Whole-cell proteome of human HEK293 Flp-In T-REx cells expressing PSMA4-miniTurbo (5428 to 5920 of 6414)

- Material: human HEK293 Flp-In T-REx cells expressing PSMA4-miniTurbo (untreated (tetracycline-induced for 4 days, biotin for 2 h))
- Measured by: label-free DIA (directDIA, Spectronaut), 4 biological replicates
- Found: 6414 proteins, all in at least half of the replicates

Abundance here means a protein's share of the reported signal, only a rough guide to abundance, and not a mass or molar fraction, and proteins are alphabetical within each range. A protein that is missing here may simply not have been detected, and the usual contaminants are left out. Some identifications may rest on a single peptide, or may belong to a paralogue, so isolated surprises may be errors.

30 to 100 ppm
- ACSS3 [Q9H6R3]
- ACYP2 [P14621]
- ADAT2 [Q7Z6V5]
- AGPAT4 [Q9NRZ5]
- ARFGEF1 [Q9Y6D6]
- ARID1B [Q8NFD5]
- ARMC9 [Q7Z3E5]
- ATPAF2 [Q8N5M1]
- BANP [Q8N9N5]
- BAP1 [Q92560]
- BBS7 [Q8IWZ6]
- BCL7A [Q4VC05]
- CACUL1 [Q86Y37]
- CASP2 [P42575]
- CCDC50 [Q8IVM0]
- CDC6 [Q99741]
- CENPK [Q9BS16]
- CHD1 [O14646]
- CHTF18 [Q8WVB6]
- CINP [Q9BW66]
- CNTN1 [Q12860]
- CTIF [O43310]
- CTNNAL1 [Q9UBT7]
- CWF19L2 [Q2TBE0]
- CYHR1 [Q6ZMK1]
- CYP20A1 [Q6UW02]
- DENND10 [Q8TCE6]
- DGKH [Q86XP1]
- DHX35 [Q9H5Z1]
- DMD [P11532]
- DOLK [Q9UPQ8]
- E2F3 [O00716]
- EHBP1 [Q8NDI1]
- EPHB4 [P54760]
- ERAP2 [Q6P179]
- ERCC5 [P28715]
- ESCO2 [Q56NI9]
- F8A1 [P23610]
- FADS1 [O60427]
- FANCG [O15287]
- FBXO42 [Q6P3S6]
- FBXO44 [Q9H4M3]
- FBXW11 [Q9UKB1]
- FLVCR1 [Q9Y5Y0]
- GGT7 [Q9UJ14]
- GIGYF1 [O75420]
- GOLGA3 [Q08378]
- GOLGA4 [Q13439]
- GSN [P06396]
- H6PD [O95479]
- HDAC4 [P56524]
- HOXA5 [P20719]
- HPS6 [Q86YV9]
- IFT81 [Q8WYA0]
- INPP4A [Q96PE3]
- INPP5F [Q9Y2H2]
- INPP5K [Q9BT40]
- ITFG2 [Q969R8]
- ITM2C [Q9NQX7]
- KBTBD2 [Q8IY47]
- KIAA0930 [Q6ICG6]
- KMT2A [Q03164]
- MLXIP [Q9HAP2]
- MTFR2 [Q6P444]
- MTM1 [Q13496]
- MYO9B [Q13459]
- NAT1 [P18440]
- NCOR2 [Q9Y618]
- NEMP1 [O14524]
- NF1 [P21359]
- NOL12 [Q9UGY1]
- NSMCE2 [Q96MF7]
- NUMB [P49757]
- OTUB2 [Q96DC9]
- P3H3 [Q8IVL6]
- PIK3C2A [O00443]
- PLXNA1 [Q9UIW2]
- PMS2 [P54278]
- PRRC2B [Q5JSZ5]
- RAB28 [P51157]
- RAB38 [P57729]
- RCOR3 [Q9P2K3]
- RFX5 [P48382]
- RNASEL [Q05823]
- RSBN1 [Q5VWQ0]
- SACS [Q9NZJ4]
- SEMG2 [Q02383]
- SH3BP1 [Q9Y3L3]
- SHB [Q15464]
- SIKE1 [Q9BRV8]
- SIN3B [O75182]
- SINHCAF [Q9NP50]
- SLC35F6 [Q8N357]
- SNUPN [O95149]
- SPAG1 [Q07617]
- SPECC1 [Q5M775]
- SPINDOC [Q9BUA3]
- STX17 [P56962]
- SYNE2 [Q8WXH0]
- SYNJ1 [O43426]
- TAB2 [Q9NYJ8]
- TAF4 [O00268]
- TAF7 [Q15545]
- TBC1D2B [Q9UPU7]
- TCEAL4 [Q96EI5]
- TOP2B [Q02880]
- TRIP11 [Q15643]
- UBR1 [Q8IWV7]
- USP36 [Q9P275]
- VPS37B [Q9H9H4]
- WASHC2A [Q641Q2]
- WDR81 [Q562E7]
- XPC [Q01831]
- XXYLT1 [Q8NBI6]
- ZNF460 [Q14592]
- ZNF536 [O15090]

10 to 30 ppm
- AAK1 [Q2M2I8]
- ABL1 [P00519]
- ACTR8 [Q9H981]
- ADNP2 [Q6IQ32]
- AGGF1 [Q8N302]
- AIFM2 [Q9BRQ8]
- AKAP13 [Q12802]
- AKAP9 [Q99996]
- ALG13 [Q9NP73]
- AMBRA1 [Q9C0C7]
- AMMECR1 [Q9Y4X0]
- ANKH [Q9HCJ1]
- ANXA1 [P04083]
- AP4B1 [Q9Y6B7]
- APPL2 [Q8NEU8]
- ARFGEF3 [Q5TH69]
- ARHGAP12 [Q8IWW6]
- ARHGAP35 [Q9NRY4]
- ARHGEF10 [O15013]
- ARHGEF12 [Q9NZN5]
- ARHGEF6 [Q15052]
- ARID4B [Q4LE39]
- ARL14EP [Q8N8R7]
- ARVCF [O00192]
- ASPM [Q8IZT6]
- ATF7 [P17544]
- ATP7B [P35670]
- BACH1 [O14867]
- BAZ1B [Q9UIG0]
- BCAR1 [P56945]
- BEND3 [Q5T5X7]
- BLM [P54132]
- BLTP2 [Q14667]
- BOD1L1 [Q8NFC6]
- BPGM [P07738]
- BPTF [Q12830]
- BRPF1 [P55201]
- BRSK2 [Q8IWQ3]
- BTBD2 [Q9BX70]
- BTN2A1 [Q7KYR7]
- C15orf39 [Q6ZRI6]
- C1orf174 [Q8IYL3]
- CABIN1 [Q9Y6J0]
- CACHD1 [Q5VU97]
- CADPS2 [Q86UW7]
- CALCOCO2 [Q13137]
- CAMKK1 [Q8N5S9]
- CAMSAP1 [Q5T5Y3]
- CBLL1 [Q75N03]
- CCDC138 [Q96M89]
- CCNL1 [Q9UK58]
- CCP110 [O43303]
- CD55 [P08174]
- CDAN1 [Q8IWY9]
- CDC42BPA [Q5VT25]
- CDK5RAP2 [Q96SN8]
- CELSR2 [Q9HCU4]
- CENPB [P07199]
- CENPX [A8MT69]
- CEP290 [O15078]
- CEP72 [Q9P209]
- CEP76 [Q8TAP6]
- CFAP410 [O43822]
- CGREF1 [Q99674]
- CHCHD6 [Q9BRQ6]
- CHD3 [Q12873]
- CHD7 [Q9P2D1]
- CHN1 [P15882]
- CLMN [Q96JQ2]
- COX19 [Q49B96]
- CPEB4 [Q17RY0]
- CPTP [Q5TA50]
- CREBBP [Q92793]
- CROT [Q9UKG9]
- CSNK1G3 [Q9Y6M4]
- CSRP1 [P21291]
- CTSV [O60911]
- CYLD [Q9NQC7]
- CYP2S1 [Q96SQ9]
- CYP4X1 [Q8N118]
- DCAF11 [Q8TEB1]
- DCAF5 [Q96JK2]
- DCUN1D4 [Q92564]
- DENND4A [Q7Z401]
- DEPDC1B [Q8WUY9]
- DHRS3 [O75911]
- DHRS4 [Q9BTZ2]
- DHX32 [Q7L7V1]
- DIS3L [Q8TF46]
- DNAJB4 [Q9UDY4]
- DNAJC17 [Q9NVM6]
- DOCK1 [Q14185]
- DONSON [Q9NYP3]
- DOP1B [Q9Y3R5]
- DVL1 [O14640]
- DYNC2I1 [Q8WVS4]
- DYRK1A [Q13627]
- ECT2 [Q9H8V3]
- EEF2K [O00418]
- EGFL7 [Q9UHF1]
- ELL [P55199]
- EME1 [Q96AY2]
- ENTR1 [Q96C92]
- EP400 [Q96L91]
- EPHA4 [P54764]
- EPHA7 [Q15375]
- ERBB2 [P04626]
- ERCC4 [Q92889]
- ESS2 [Q96DF8]
- EXO1 [Q9UQ84]
- FAM118A [Q9NWS6]
- FAM210B [Q96KR6]
- FAM234A [Q9H0X4]
- FAM234B [A2RU67]
- FAM76B [Q5HYJ3]
- FBXL19 [Q6PCT2]
- FBXO30 [Q8TB52]
- FCF1 [Q9Y324]
- FIRRM [Q9NSG2]
- FOXJ3 [Q9UPW0]
- FPGS [Q05932]
- GALNT1 [Q10472]
- GALNT6 [Q8NCL4]
- GARRE1 [O15063]
- GKAP1 [Q5VSY0]
- GLCCI1 [Q86VQ1]
- GLIPR2 [Q9H4G4]
- GNAO1 [P09471]
- GOLGA1 [Q92805]
- GPATCH1 [Q9BRR8]
- GPS2 [Q13227]
- GRN [P28799]
- GSTCD [Q8NEC7]
- GSTT2B [P0CG30]
- HACE1 [Q8IYU2]
- HEATR5A [Q86XA9]
- HEATR5B [Q9P2D3]
- HECA [Q9UBI9]
- HECTD4 [Q9Y4D8]
- HERC1 [Q15751]
- HERC4 [Q5GLZ8]
- HMGXB4 [Q9UGU5]
- HUS1 [O60921]
- IFRD1 [O00458]
- IFT140 [Q96RY7]
- IFT20 [Q8IY31]
- IFT70A/IFT70B [Q86WT1]
- IFT74 [Q96LB3]
- INIP [Q9NRY2]
- INTS12 [Q96CB8]
- INTS8 [Q75QN2]
- ITPKC [Q96DU7]
- ITPR2 [Q14571]
- JADE3 [Q92613]
- KCTD5 [Q9NXV2]
- KDM1B [Q8NB78]
- KDM2A [Q9Y2K7]
- KDM6A [O15550]
- KIAA1671 [Q9BY89]
- KIF13B [Q9NQT8]
- KIF14 [Q15058]
- KIF20A [O95235]
- KIF20B [Q96Q89]
- KIF3B [O15066]
- KIF5A [Q12840]
- KLF16 [Q9BXK1]
- KLHL15 [Q96M94]
- KMT2B [Q9UMN6]
- KNL1 [Q8NG31]
- LCOR [Q96JN0]
- LDB1 [Q86U70]
- LDOC1 [O95751]
- LEF1 [Q9UJU2]
- LEO1 [Q8WVC0]
- LIG4 [P49917]
- LIMD2 [Q9BT23]
- LIN54 [Q6MZP7]
- LRP1 [Q07954]
- LRRC14 [Q15048]
- LRRC42 [Q9Y546]
- LRRC8C [Q8TDW0]
- MADD [Q8WXG6]
- MAGEF1 [Q9HAY2]
- MAGI3 [Q5TCQ9]
- MAN1A2 [O60476]
- MAN1B1 [Q9UKM7]
- MAP3K4 [Q9Y6R4]
- MAP7D2 [Q96T17]
- MAX [P61244]
- MBIP [Q9NS73]
- MBOAT2 [Q6ZWT7]
- MCAM [P43121]
- MCM10 [Q7L590]
- MCRS1 [Q96EZ8]
- MDP1 [Q86V88]
- MED28 [Q9H204]
- MED31 [Q9Y3C7]
- MED6 [O75586]
- MEF2A/MEF2C/MEF2D [Q02078]
- MICAL3 [Q7RTP6]
- MKRN1 [Q9UHC7]
- MLKL [Q8NB16]
- MON1B [Q7L1V2]
- MPHOSPH9 [Q99550]
- MPRIP [Q6WCQ1]
- MRM1 [Q6IN84]
- MTERF4 [Q7Z6M4]
- MTMR3 [Q13615]
- MTNAP1 [Q9BSJ5]
- MTUS1 [Q9ULD2]
- MUS81 [Q96NY9]
- MYO1D [O94832]
- N4BP2 [Q86UW6]
- NAA40 [Q86UY6]
- NCOA3 [Q9Y6Q9]
- NCOA7 [Q8NI08]
- NCOR1 [O75376]
- NDUFAF5 [Q5TEU4]
- NEBL [O76041]
- NEIL2 [Q969S2]
- NEK4 [P51957]
- NEURL4 [Q96JN8]
- NFAT5 [O94916]
- NFATC4 [Q14934]
- NKX2-4 [Q9H2Z4]
- NOMO1 [Q15155]
- OPTN [Q96CV9]
- OS9 [Q13438]
- OSBPL10 [Q9BXB5]
- OSBPL3 [Q9H4L5]
- OSER1 [Q9NX31]
- OTUD7B [Q6GQQ9]
- OXR1 [Q8N573]
- PAGR1 [Q9BTK6]
- PALM2AKAP2 [Q9Y2D5]
- PAPOLG [Q9BWT3]
- PASK [Q96RG2]
- PATZ1 [Q9HBE1]
- PBXIP1 [Q96AQ6]
- PCGF5 [Q86SE9]
- PDCD7 [Q8N8D1]
- PDE3B [Q13370]
- PDSS1 [Q5T2R2]
- PDZD8 [Q8NEN9]
- PEX7 [O00628]
- PGAP1 [Q75T13]
- PGM2L1 [Q6PCE3]
- PHLDB3 [Q6NSJ2]
- PLCH1 [Q4KWH8]
- PLCL2 [Q9UPR0]
- PLEKHA1 [Q9HB21]
- PLPP3 [O14495]
- POU3F2 [P20265]
- PPP2R3C [Q969Q6]
- PPP6R2 [O75170]
- PRDM2 [Q13029]
- PRKCH [P24723]
- PRKD1 [Q15139]
- PRMT9 [Q6P2P2]
- PRR14L [Q5THK1]
- PSMC3IP [Q9P2W1]
- PSTPIP2 [Q9H939]
- PTOV1 [Q86YD1]
- PTP4A1 [Q93096]
- PTP4A2 [Q12974]
- QPCTL [Q9NXS2]
- RAB11FIP5 [Q9BXF6]
- RAB3A [P20336]
- RAB3B [P20337]
- RAB4B [P61018]
- RAD17 [O75943]
- RAD51 [Q06609]
- RALGAPA2 [Q2PPJ7]
- RANBP10 [Q6VN20]
- RANBP6 [O60518]
- RAPGEF1 [Q13905]
- RAPGEF6 [Q8TEU7]
- RASAL2 [Q9UJF2]
- RBM45 [Q8IUH3]
- RCC1L [Q96I51]
- RECQL4 [O94761]
- REL [Q04864]
- RFTN1 [Q14699]
- RIPK2 [O43353]
- RNF31 [Q96EP0]
- RNPC3 [Q96LT9]
- RPS26 [P62854]
- RRP36 [Q96EU6]
- RTTN [Q86VV8]
- RUSF1 [Q96GQ5]
- SCYL3 [Q8IZE3]
- SEC11C [Q9BY50]
- SENP1 [Q9P0U3]
- SESN2 [P58004]
- SETD2 [Q9BYW2]
- SETMAR [Q53H47]
- SFMBT2 [Q5VUG0]
- SH2D4A [Q9H788]
- SHISA2 [Q6UWI4]
- SHPRH [Q149N8]
- SLC35A1 [P78382]
- SLC44A2 [Q8IWA5]
- SLMAP [Q14BN4]
- SMARCAL1 [Q9NZC9]
- SMC6 [Q96SB8]
- SMCR8 [Q8TEV9]
- SMG1 [Q96Q15]
- SMYD2 [Q9NRG4]
- SNAPC3 [Q92966]
- SNX8 [Q9Y5X2]
- SP2 [Q02086]
- SP3 [Q02447]
- SPAG5 [Q96R06]
- SPECC1L [Q69YQ0]
- SPHK2 [Q9NRA0]
- SPRYD7 [Q5W111]
- SRCAP [Q6ZRS2]
- SSBP2 [P81877]
- STK10 [O94804]
- STK11IP [Q8N1F8]
- STK33 [Q9BYT3]
- STX2 [P32856]
- STX3 [Q13277]
- SUMF1 [Q8NBK3]
- SUOX [P51687]
- SV2A [Q7L0J3]
- SYDE1 [Q6ZW31]
- TAF5L [O75529]
- TEX30 [Q5JUR7]
- TMOD2 [Q9NZR1]
- TNIP1 [Q15025]
- TNRC6B [Q9UPQ9]
- TRIM11 [Q96F44]
- TRIM27 [P14373]
- TRIOBP [Q9H2D6]
- TRIP10 [Q15642]
- TRMT10A [Q8TBZ6]
- TRMT61B [Q9BVS5]
- TRPC4AP [Q8TEL6]
- TSC1 [Q92574]
- TUBGCP5 [Q96RT8]
- TUBGCP6 [Q96RT7]
- TUT4 [Q5TAX3]
- TXNL4B [Q9NX01]
- UACA [Q9BZF9]
- UBTD2 [Q8WUN7]
- UNC119 [Q13432]
- UNC93B1 [Q9H1C4]
- URGCP [Q8TCY9]
- USP25 [Q9UHP3]
- USP30 [Q70CQ3]
- VMA22 [Q96NT0]
- VPS13A [Q96RL7]
- WDR46 [O15213]
- WDR54 [Q9H977]
- WDSUB1 [Q8N9V3]
- YJU2 [Q9BW85]
- ZBTB14 [O43829]
- ZBTB33 [Q86T24]
- ZBTB9 [Q96C00]
- ZC2HC1A [Q96GY0]
- ZEB2 [O60315]
- ZFAND5 [O76080]
- ZKSCAN8 [Q15776]
- ZNF131 [P52739]
- ZNF146 [Q15072]
- ZNF281 [Q9Y2X9]
- ZNF330 [Q9Y3S2]
- ZNF451 [Q9Y4E5]
- ZNF48 [Q96MX3]
- ZNF592 [Q92610]
- ZNF629 [Q9UEG4]
- ZNF691 [Q5VV52]
- ZNF771 [Q7L3S4]
- ZNHIT6 [Q9NWK9]
- ZNRF2 [Q8NHG8]
- ZZEF1 [O43149]